## TG O-16:0_18:1_22:4

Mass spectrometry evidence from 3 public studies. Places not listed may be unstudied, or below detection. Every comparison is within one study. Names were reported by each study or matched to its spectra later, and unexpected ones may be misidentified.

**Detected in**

• MIA PaCa-2 cells (Homo sapiens) — 1 study
• liver (Mus musculus) — 1 study
• mPDAC1 cells (Mus musculus) — 1 study
• pancreatic cancer cells (Mus musculus) — 1 study

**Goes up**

• arginine supplementation (1.149 mM) vs none, in TIFM with lipid-replete serum — KrasG12D; Trp53-null mouse pancreatic ductal adenocarcinoma cells (mPDAC1) cultured in TIFM supplemented with 1.149 mM arginine vs KrasG12D; Trp53-null mouse pancreatic ductal adenocarcinoma cells (mPDAC1) cultured in TIFM — 4.2× (n=3)

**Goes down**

• Fads2 knockout vs wild type — liver of 8-10 week old male C57BL/6J mice — 3.9× (n=3)
• lipid-depleted vs lipid-replete serum, in RPMI — KrasG12D; Trp53-null mouse pancreatic ductal adenocarcinoma cells (mPDAC1) cultured in RPMI-1640 — 2.8× (n=3)
• lipid-depleted vs lipid-replete serum, in TIFM — KrasG12D; Trp53-null mouse pancreatic ductal adenocarcinoma cells (mPDAC1) cultured in TIFM — 2.8× (n=3)
• lipid-depleted vs lipid-replete serum, in TIFM + arginine — KrasG12D; Trp53-null mouse pancreatic ductal adenocarcinoma cells (mPDAC1) cultured in TIFM supplemented with 1.149 mM arginine — 1.8× (n=3)